**ANP32B – Acidic leucine-rich nuclear phosphoprotein 32 family member B, Homo sapiens [Q92688] (entries 1 to 287 of 1148)**

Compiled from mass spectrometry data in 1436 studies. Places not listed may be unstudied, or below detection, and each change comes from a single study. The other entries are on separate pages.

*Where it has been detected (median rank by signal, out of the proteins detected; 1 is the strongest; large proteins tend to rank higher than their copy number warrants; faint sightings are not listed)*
  A375R cells — #77 of 5600 (1 study)
  lymphoma cell lines — #100 of 9100 (1 study)
  OV81.2 cells — #99 of 7200 (1 study)
  colon cancer cells — #98 of 6100 (1 study)
  HEK293 Flp-In cells — #120 of 8400 (1 study)
  KM12C cells — #110 of 6800 (1 study)
  SK-MEL-239 cells — #94 of 4700 (1 study)
  KM12SM cells — #120 of 6700 (1 study)
  HMy2.C1R cells — #130 of 7700 (1 study)
  mobilized peripheral blood CD34+ cells — #140 of 8300 (1 study)
  MFM223 and MDA-MB-231 cells — #150 of 6900 (1 study)
  glioma stem cells — #150 of 7000 (3 studies, 150 to 190)
  Mast97 cells — #170 of 8700 (1 study)
  Flp-In 293 cells — #160 of 7700 (1 study)
  ACH-3P cells — #100 of 2600 (1 study)
  differentiated neural progenitor cells — #150 of 5900 (1 study)
  SQ20B cells — #120 of 3200 (1 study)
  AC16 cells — #170 of 6500 (2 studies, 120 to 220)
  leukemic stem/progenitor cells — #190 of 7800 (1 study)
  HCT-15 cells — #170 of 5900 (2 studies, 160 to 180)
  stem cell-derived islets — #150 of 4700 (1 study)
  MAST109 cells — #210 of 8700 (1 study)
  endothelial colony forming cells — #210 of 8300 (1 study)
  SEM cells — #210 of 8100 (1 study)
  CD34+ hematopoietic stem/progenitor cells — #200 of 7000 (1 study)
  KCNR cells — #220 of 8700 (1 study)
  H460 cells — #170 of 4800 (2 studies, 160 to 190)
  SU-DIPGXIII cells — #130 of 2600 (1 study)
  iPSC-derived midbrain progenitor cells — #210 of 6700 (1 study)
  K562 cells — #200 of 5900 (23 studies, middle half 100 to 460)
  vertebra — #200 of 5700 (1 study)
  MDA-MB-415 cells — #170 of 4000 (1 study)
  SNU-387 cells — #220 of 6300 (2 studies, 170 to 270)
  BLM cells — #240 of 7700 (1 study)
  SK-MEL-147 cells — #250 of 8000 (1 study)
  thymus — #160 of 3100 (1 study)
  pelvis — #210 of 5400 (1 study)
  A549-ACE2 cells (Homo sapiens with Severe acute respiratory syndrome-related coronavirus) — #220 of 5700 (1 study)
  neural stem cells — #280 of 8400 (2 studies, 260 to 300)
  SCC-25 cells — #180 of 3300 (1 study)
  CD8+ T cell clones — #170 of 2800 (1 study)
  Ramos cells — #220 of 4500 (5 studies, 100 to 350)
  iPSC-derived dopaminergic neurons — #310 of 8800 (1 study)
  SiHa cells (Homo sapiens with Human papillomavirus type 16) — #210 of 3900 (1 study)
  JSQ-3 cells — #190 of 3300 (1 study)
  B cells — #190 of 2900 (3 studies, 110 to 2200)
  SW480 cells — #280 of 6500 (9 studies, middle half 260 to 670)
  HEL cells — #260 of 5500 (1 study)
  EBC-1 cells — #250 of 5000 (2 studies, 190 to 300)
  IMR-90 cells — #300 of 7500 (1 study)
  QBI-293 cells — #290 of 7000 (1 study)
  H4 neuroglioma cells — #210 of 3500 (1 study)
  brain endothelial cells — #330 of 8500 (1 study)
  IMR-32 cells — #200 of 3200 (1 study)
  BEAS-2B cells — #180 of 2500 (3 studies, 140 to 460)
  Jurkat cells — #280 of 5600 (19 studies, middle half 140 to 410)
  MUTZ-3 cells — #240 of 4200 (1 study)
  SK-MEL-2 cells — #300 of 6600 (1 study)
  HD-MB03 cells — #250 of 4300 (2 studies, 240 to 250)
  VCaP cells — #300 of 6300 (2 studies, 280 to 310)
  hESC-derived organoids — #320 of 7200 (1 study)
  peripheral blood leukocytes — #240 of 4100 (1 study)
  T cells — #230 of 3700 (7 studies, 72 to 910)
  EGI-1 cells — #290 of 5800 (1 study)
  HUVEC — #300 of 6300 (6 studies, 270 to 1200)
  H441 cells — #340 of 7600 (3 studies, 250 to 640)
  OPM-2 cells — #350 of 8100 (1 study)
  HCC1937 cells — #250 of 4100 (1 study)
  1321N1 cells — #410 of 11000 (1 study)
  OCI-AML3 cells — #260 of 4300 (3 studies, 180 to 720)
  143B cells — #260 of 4500 (1 study)
  Merkel cell carcinoma xenograft tumor (Homo sapiens with Mus musculus) — #410 of 11000 (1 study)
  H1299 cells — #340 of 7300 (3 studies, 240 to 640)
  OMM2.5 cells — #230 of 3400 (1 study)
  bone marrow — #250 of 3800 (2 studies, 240 to 260)
  HT-29 cells — #340 of 7100 (6 studies, 120 to 1500)
  MEG-01 cells — #350 of 7300 (2 studies, 160 to 540)
  OE19 cells — #230 of 3200 (1 study)
  iPSC-derived endothelial cells — #340 of 6700 (1 study)
  IGROV1 cells — #290 of 5200 (1 study)
  SW1463 cells — #390 of 8600 (1 study)
  intrahepatic cholangiocarcinoma cell lines — #220 of 2700 (1 study)
  lung endothelial cells — #390 of 8500 (1 study)
  DKFZ-BT66 cells — #320 of 5700 (1 study)
  vertebra bone marrow — #310 of 5400 (1 study)
  C3A cells — #250 of 3400 (1 study)
  LN-18 cells — #200 of 2300 (1 study)
  kidney endothelial cells — #400 of 8500 (1 study)
  MV4-11 cells — #350 of 6300 (6 studies, 180 to 570)
  diffuse intrinsic pontine glioma cells — #220 of 2600 (1 study)
  SeAx cells — #260 of 3500 (1 study)
  hTERT RPE-1 cells — #370 of 7100 (3 studies, 300 to 1100)
  kidney organoids — #270 of 3800 (2 studies, 260 to 290)
  HAP1 cells — #370 of 7000 (12 studies, middle half 240 to 750)
  PSN1 cells — #420 of 8900 (1 study)
  HEK293A cells — #300 of 4400 (1 study)
  limbal epithelial stem cells — #290 of 4100 (1 study)
  aortic smooth muscle cells — #340 of 5300 (1 study)
  CD8+ CAR-T cells — #370 of 6400 (1 study)
  SK-BR-3 cells — #350 of 5600 (3 studies, 330 to 1000)
  A2780 cells — #360 of 6100 (4 studies, 230 to 960)
  AMO-1 cells — #300 of 3900 (2 studies, 280 to 310)
  A431 cells — #370 of 6200 (4 studies, 270 to 890)
  liver endothelial cells — #440 of 8400 (1 study)
  cardiac endothelial cells — #440 of 8400 (1 study)
  regulatory T cells — #270 of 3100 (1 study)
  HT-1080 cells — #340 of 5000 (5 studies, 230 to 1300)
  chronic lymphocytic leukemia cells — #300 of 3800 (3 studies, 150 to 550)
  HUVEC-CS cells — #380 of 5900 (1 study)
  UT-7 cells — #380 of 5900 (1 study)
  HFFF-TERT fibroblasts (Homo sapiens with human cytomegalovirus) — #380 of 5800 (1 study)
  pelvis bone marrow — #370 of 5500 (1 study)
  neural progenitor cells — #380 of 5700 (5 studies, 190 to 630)
  choroid plexus organoids — #400 of 6300 (1 study)
  A549 cells (Homo sapiens with Influenza A virus) — #420 of 7100 (4 studies, 290 to 690)
  A375 cells — #380 of 5600 (14 studies, middle half 240 to 480)
  LUHMES cells — #340 of 4700 (2 studies, 330 to 360)
  H1975 cells — #280 of 3000 (1 study)
  metastatic pancreatic ductal adenocarcinoma tumor — #420 of 7000 (1 study)
  SCC61 cells — #290 of 3300 (1 study)
  H1944 cells — #260 of 2700 (1 study)
  NT2 cells — #400 of 6100 (2 studies, 160 to 640)
  OSU-CLL cells — #150 of 840 (1 study)
  LOUCY cells — #310 of 3600 (1 study)
  endometrium — #330 of 4000 (1 study)
  aortic endothelial cells — #410 of 6100 (2 studies, 330 to 490)
  WM239A cells — #440 of 7200 (1 study)
  blood outgrowth endothelial cells — #480 of 8300 (1 study)
  BE(2)-C cells — #390 of 5400 (2 studies, 320 to 460)
  NIH:OVCAR-3 cells — #370 of 4900 (1 study)
  UPMD2 cells — #300 of 3200 (1 study)
  DAOY cells — #410 of 5900 (2 studies, 300 to 520)
  NB4 cells — #380 of 4900 (2 studies, 240 to 510)
  JHOC-5 cells — #440 of 6900 (2 studies, 220 to 670)
  prostate tumor orthograft (Homo sapiens with Mus musculus) — #290 of 3000 (1 study)
  T-ALL cells — #370 of 4800 (2 studies, 230 to 510)
  SH-SY5Y cells — #460 of 7100 (15 studies, middle half 290 to 700)
  NCI-H1975 cells — #400 of 5500 (2 studies, 230 to 570)
  SW620 cells — #380 of 5000 (6 studies, 100 to 990)
  conventional CD4+ T cells — #300 of 3000 (1 study)
  OCI-AML5 cells — #420 of 5900 (1 study)
  DU145 cells — #430 of 6200 (2 studies, 140 to 710)
  mature monocyte-derived dendritic cells — #340 of 3800 (1 study)
  OCI-AML2 cells — #400 of 5200 (2 studies, 280 to 520)
  A549 cells — #430 of 6200 (30 studies, middle half 290 to 650)
  Huh-7 Lunet cells — #280 of 2700 (1 study)
  LS180 cells — #570 of 11000 (1 study)
  Huh7 xenograft tumor (Homo sapiens with Mus musculus) — #370 of 4400 (1 study)
  H1792 cells — #300 of 2900 (1 study)
  monocyte-derived mature dendritic cells (Homo sapiens with Human alphaherpesvirus 1) — #350 of 3900 (1 study)
  tumor interstitial fluid — #260 of 2200 (1 study)
  RS4;11 cells — #430 of 5800 (1 study)
  mature monocyte-derived dendritic cells (Homo sapiens with human herpesvirus 1) — #340 of 3800 (1 study)
  HLE-B3 cells — #380 of 4600 (1 study)
  OECM-1 cells — #460 of 6700 (1 study)
  BT-549 cells — #430 of 5900 (4 studies, 260 to 650)
  AML blasts — #430 of 5800 (2 studies, 380 to 490)
  teratoma — #330 of 3400 (1 study)
  MKL-1 cells (Homo sapiens with Merkel cell polyomavirus) — #360 of 3900 (1 study)
  HEK293 cells — #420 of 5500 (52 studies, middle half 280 to 580)
  92-1 cells — #310 of 2900 (1 study)
  HEK293T cells — #410 of 5200 (47 studies, middle half 290 to 680)
  LP-1 cells — #520 of 8100 (1 study)
  SUP-T1 cells — #300 of 2700 (2 studies, 110 to 480)
  peripheral blood leukemia cells — #430 of 5600 (3 studies, 300 to 470)
  double-positive cells — #440 of 5800 (1 study)
  SW48 cells — #330 of 3400 (1 study)
  LPS141 cells — #470 of 6600 (1 study)
  PeTa cells — #350 of 3700 (1 study)
  LNCaP AI cells — #480 of 6700 (1 study)
  LS1034 cells — #520 of 7900 (1 study)
  CD34+ bone marrow cells — #380 of 4100 (1 study)
  PLB-985 cells — #450 of 5900 (1 study)
  patient-derived tumoroids — #480 of 6600 (1 study)
  monocyte-derived mature dendritic cells — #370 of 3900 (1 study)
  MIA PaCa-2 cells — #420 of 5100 (13 studies, middle half 380 to 610)
  SK-MEL-28 cells — #500 of 7000 (2 studies, 330 to 660)
  ALL-SIL cells — #340 of 3300 (1 study)
  KG-1a cells — #460 of 6000 (1 study)
  patient-derived glioblastoma cells — #380 of 4100 (1 study)
  BT-474 cells — #460 of 5800 (4 studies, 280 to 1300)
  UPMM3 cells — #340 of 3200 (1 study)
  skin organoid epidermis — #500 of 7100 (1 study)
  SK-N-BE(2)-C cells — #410 of 4700 (1 study)
  ES-2 cells — #420 of 4800 (1 study)
  bone marrow leukemic blasts — #280 of 2200 (1 study)
  memory T cells — #450 of 5500 (1 study)
  naive T cells — #450 of 5400 (1 study)
  prostate cancer organoids — #510 of 7100 (1 study)
  KG-1 cells — #480 of 6000 (1 study)
  OVCAR-8 cells — #480 of 6000 (3 studies, 400 to 2500)
  umbilical cord blood — #290 of 2200 (1 study)
  T-REx-293 cells — #520 of 7100 (2 studies, 360 to 680)
  BT40 cells — #420 of 4600 (1 study)
  MDA-MB-436 cells — #250 of 1600 (1 study)
  HSB-2 cells — #360 of 3300 (1 study)
  RPMI-8226 cells — #430 of 4900 (3 studies, 140 to 1100)
  LS174T cells — #420 of 4700 (2 studies, 410 to 440)
  MCF7 cells — #400 of 4200 (36 studies, middle half 210 to 560)
  osteosarcoma cells — #520 of 7100 (1 study)
  22Rv1 cells — #440 of 5100 (9 studies, middle half 430 to 870)
  JeKo-1 cells — #460 of 5500 (1 study)
  CD8+ T cells — #300 of 2400 (4 studies, 220 to 580)
  A549 cells (Homo sapiens with Severe acute respiratory syndrome coronavirus 2) — #400 of 4100 (4 studies, 350 to 430)
  NCI-H2030 cells — #470 of 5600 (2 studies, 410 to 520)
  HaCaT cells — #300 of 2300 (10 studies, middle half 260 to 620)
  microglia — #540 of 7200 (1 study)
  monocyte-derived mature dendritic cells (Homo sapiens with Human alphaherpesvirus 2) — #390 of 3900 (1 study)
  peripheral blood AML blasts — #470 of 5500 (1 study)
  A549 cells (Homo sapiens with Simian adenovirus Y25 with Severe acute respiratory syndrome coronavirus 2) — #510 of 6400 (1 study)
  CCRF-CEM cells — #390 of 3600 (1 study)
  Burkitt lymphoma tumor — #450 of 4900 (1 study)
  SaOS-2 cells — #470 of 5400 (2 studies, 440 to 510)
  CD3+ T cells — #360 of 3100 (1 study)
  RCC4 cells — #520 of 6300 (1 study)
  Panc 10.05 cells — #480 of 5500 (1 study)
  HFE cells — #270 of 1700 (1 study)
  A549 cells (Homo sapiens with Influenza B virus) — #480 of 5300 (1 study)
  P12-ICHIKAWA cells — #380 of 3300 (1 study)
  T24 cells — #360 of 3000 (3 studies, 120 to 390)
  dental pulp stem cells — #440 of 4400 (1 study)
  mature monocyte-derived dendritic cells (Homo sapiens with human herpesvirus 2) — #410 of 3800 (1 study)
  mammary xenograft tumor (Homo sapiens with Mus musculus) — #600 of 8100 (1 study)
  cerebral organoids — #490 of 5400 (9 studies, middle half 270 to 980)
  H4 cells — #480 of 5100 (1 study)
  HEL92.1.7 cells — #520 of 5800 (1 study)
  SD-1 cells — #520 of 5700 (1 study)
  ventricular zone — #350 of 2600 (1 study)
  OVSAHO cells — #480 of 5000 (1 study)
  neurons — #520 of 5800 (1 study)
  MOLT-4 cells — #510 of 5600 (2 studies, 280 to 740)
  ML-2 cells — #520 of 5800 (1 study)
  U937 cells — #500 of 5400 (6 studies, 260 to 1400)
  HepG2 cells — #530 of 6000 (20 studies, middle half 340 to 740)
  HPB-ALL cells — #390 of 3200 (1 study)
  epithelial cells — #370 of 2900 (1 study)
  B-ALL cells — #300 of 1800 (1 study)
  293T cells — #510 of 5400 (2 studies, 410 to 610)
  head and neck squamous cell carcinoma tumor — #670 of 9200 (1 study)
  COR-L24 cells — #650 of 8500 (1 study)
  HFF-1 cells — #480 of 4700 (4 studies, 380 to 880)
  imBMEP-A cells — #420 of 3500 (1 study)
  hTERT-BJ-5ta fibroblasts — #340 of 2300 (1 study)
  UPMM2 cells — #390 of 3000 (1 study)
  lung adenocarcinoma cells — #600 of 7100 (2 studies, 360 to 840)
  low-density neutrophils — #400 of 3200 (1 study)
  THP-1 macrophages — #450 of 4000 (10 studies, middle half 350 to 690)
  Calu-3 cells (Homo sapiens with Severe acute respiratory syndrome coronavirus 2) — #610 of 7400 (4 studies, 380 to 1600)
  peripheral blood mononuclear cells — #550 of 5900 (5 studies, 250 to 1800)
  KARPAS-45 cells — #410 of 3400 (1 study)
  MOLM-13 cells — #500 of 4800 (4 studies, 110 to 640)
  HL-60 cells — #480 of 4600 (6 studies, 180 to 830)
  MM6 cells — #550 of 5900 (1 study)
  GAMG cells — #600 of 7000 (2 studies, 340 to 860)
  KM12 cells — #530 of 5500 (2 studies, 110 to 950)
  NCI-H660 cells — #710 of 9500 (1 study)
  trophectoderm-like cells — #680 of 8600 (1 study)
  SIG-M5 cells — #560 of 5800 (1 study)
  hematopoietic stem cells — #430 of 3500 (1 study)
  293T cells (Homo sapiens with Severe acute respiratory syndrome coronavirus 2) — #640 of 7600 (1 study)
  LNCaP cells — #520 of 5000 (8 studies, middle half 450 to 680)
  MM.1S cells — #550 of 5600 (8 studies, middle half 420 to 720)
  SK-N-BE(2) cells — #590 of 6600 (2 studies, 250 to 940)
  PEER cells — #430 of 3400 (1 study)
  DKFZ-BT40 cells — #550 of 5600 (1 study)
  pancreatic cancer cells — #580 of 6300 (3 studies, 360 to 1500)
  AML cells — #570 of 6000 (3 studies, 360 to 620)
  Mono-Mac-6 cells — #580 of 6000 (1 study)
  pancreatic duct-like organoids — #540 of 5200 (2 studies, 530 to 540)
  KKU-100 cells — #84 of 130 (1 study)
  DLD-1 cells — #460 of 3800 (9 studies, middle half 390 to 520)
  NCI-H1568 cells — #640 of 7200 (1 study)
  Huh1 cells — #580 of 5900 (2 studies, 230 to 920)
  Kasumi-1 cells — #510 of 4500 (3 studies, 100 to 600)
  lentoid bodies — #710 of 8700 (1 study)
  A549-ACE2 cells (Homo sapiens with Severe acute respiratory syndrome coronavirus 2) — #580 of 5700 (3 studies, 230 to 860)
  cholangiocytes — #660 of 7500 (1 study)
  RKO cells — #550 of 5200 (9 studies, middle half 390 to 780)
  THP-1 cells (Homo sapiens with Semliki Forest virus) — #540 of 4900 (1 study)
  HaCaT cells (Homo sapiens with Human alphaherpesvirus 1) — #580 of 5800 (1 study)
  Huh7 cells — #650 of 7000 (12 studies, middle half 550 to 770)
  WPMY-1 cells — #430 of 3100 (1 study)
  placenta barrier model — #660 of 7000 (1 study)
  OV231 cells — #670 of 7200 (1 study)
  Ewing sarcoma cells — #680 of 7300 (1 study)
  U1 cells (Homo sapiens with Human immunodeficiency virus 1) — #640 of 6400 (1 study)
  HEK293T cells (Homo sapiens with Severe acute respiratory syndrome coronavirus 2) — #580 of 5200 (1 study)